TOM1L1 (Target of myb1 like 1 membrane trafficking protein), Bos taurus

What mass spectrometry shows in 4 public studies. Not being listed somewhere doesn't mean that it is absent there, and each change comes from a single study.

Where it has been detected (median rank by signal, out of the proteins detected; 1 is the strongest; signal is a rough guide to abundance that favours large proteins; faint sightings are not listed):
kidney; no. 2600 of 5200 (1 study)

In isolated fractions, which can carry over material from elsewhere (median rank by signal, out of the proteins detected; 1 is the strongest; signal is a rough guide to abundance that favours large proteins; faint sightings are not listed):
milk, extracellular vesicles; no. 72 of 500 (1 study)
seminal plasma, extracellular vesicles; no. 230 of 1800 (1 study)

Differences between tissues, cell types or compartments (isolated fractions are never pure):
endometrium vs oviduct, in Bos taurus decellularized extracellular matrix: 3-fold lower (n=10)
ovarian cortex vs ovarian medulla, in Bos taurus decellularized extracellular matrix: 2.3-fold higher (n=10)